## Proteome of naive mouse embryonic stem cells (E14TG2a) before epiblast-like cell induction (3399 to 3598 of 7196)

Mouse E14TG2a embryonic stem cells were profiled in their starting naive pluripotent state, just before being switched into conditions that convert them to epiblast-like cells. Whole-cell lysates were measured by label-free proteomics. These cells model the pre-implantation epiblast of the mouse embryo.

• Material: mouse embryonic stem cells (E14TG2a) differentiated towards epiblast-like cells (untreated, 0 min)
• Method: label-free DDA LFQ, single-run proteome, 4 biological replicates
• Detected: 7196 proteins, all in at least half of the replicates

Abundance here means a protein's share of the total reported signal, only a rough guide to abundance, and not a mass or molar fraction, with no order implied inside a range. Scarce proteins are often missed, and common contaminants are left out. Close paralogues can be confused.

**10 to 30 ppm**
• Aak1
• Abitram
• Acbd3
• Actr8
• Adar
• Arfip1
• Arl2
• Arnt
• Asrgl1
• Atp11c
• Atp5mj
• Atr
• Brd8
• Bri3bp
• Bub1
• Capns1
• Cbfb
• Cdc37l1
• Cdk13
• Cep131
• Chuk
• Commd10
• Commd8
• Csad
• Csk
• Csnk1d
• Ddrgk1
• Ddx11
• Dhx32
• Dhx35
• DSCC1
• Ecd
• Eef1a2
• Eef2k
• Ehmt2
• Elmo1
• Epb41
• Epm2aip1
• Ercc2
• Ergic2
• Ergic3
• Etnk1
• Exoc2
• Exoc5
• Eya3
• Fam91a1
• Firrm
• Flot2
• Fnbp1l
• Fyttd1
• Gadd45gip1
• Galnt1
• Gatd1
• Gdf3
• Gins1
• Gla
• Glmn
• Gltp
• Gon4l
• Grcc10
• Grk2
• Grn
• Gstt1
• Hacd3
• Haus1
• Hspb8
• Hspg2
• Ifrd2
• Ino80
• Kiaa2013
• Kif1b
• Kifbp
• Klf5
• L2hgdh
• Lias
• Lrch4
• Macf1
• Marchf5
• Mark3
• Mecr
• Med4
• Mfsd10
• Mgme1
• Mia2
• Micos13
• Mlh1
• Mon2
• Mrpl2
• Mrpl20
• Mrps24
• Msmo1
• Mtmr9
• Mydgf
• Naa20
• Naf1
• Ncbp2
• Ncdn
• Ndufa11
• Ndufa3
• Ndufb6
• Ndufb7
• Ndufb8
• Nelfe
• Nfrkb
• Noa1
• Nsmce1
• Nudt3
• Nusap1
• Nynrin
• Otud6a
• Oxa1l
• Pask
• Pawr
• Pcgf6
• Pcyox1l
• Pik3c3
• Polr2k
• Pomp
• Ppil3
• Ppm1f
• Ppp1r21
• Ppp2r5a
• Ppp2r5e
• Ppp4r3b
• Pramel30
• Prpf39
• Psmd10
• Ptk2
• Q3TQI7 Splicing factor C9orf78 homolog
• Rabep1
• Raf1
• Ranbp17
• Ranbp9
• Rasa1
• Rbbp9
• Rbm4
• Rcn2
• Rdh11
• Rdh13
• Rex2
• Rfx1
• Rnf113a2
• Rnf126
• Rnf214
• Rragb
• Rrp15
• Rsrc2
• Rwdd1
• Sar1b
• Scaf4
• Scyl1
• Serpinb6c
• Sfswap
• Sgo2a
• Ska3
• Slain1
• Slc27a3
• Smg6
• Snx4
• Sos1
• Sp1
• Spcs3
• Sptbn2
• Sqstm1
• Sri
• Taf1
• Taf4
• Tcf20
• Tdp1
• Tfb1m
• Tma16
• Tmco1
• Tmem165
• Tnfaip8
• Tnks1bp1
• Tollip
• Tomm20
• Tonsl
• Trappc3
• Tubgcp3
• Txnl4a
• Uap1
• Ube2g1
• Ubp1
• Upf3b
• Usp37
• Vars2
• Wac
• Washc1
• Wdr55
• Wdr89
• Wrnip1
• Xpnpep3
• Xrn1
• Yeats2
• Yipf5
• Zcchc3
• Zmynd8
• Znf280c
• Znf48